## Glycine max Pyruvate dehydrogenase E1 component subunit beta (E5RPJ6)

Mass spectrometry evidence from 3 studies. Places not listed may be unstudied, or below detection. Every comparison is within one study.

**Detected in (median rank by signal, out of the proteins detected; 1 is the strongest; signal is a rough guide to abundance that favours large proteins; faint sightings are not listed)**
• seed [#850 of 3500 (1 study)]
• leaf [#1500 of 7200 (1 study)]
• alternative protein food [#1400 of 4300 (1 study)]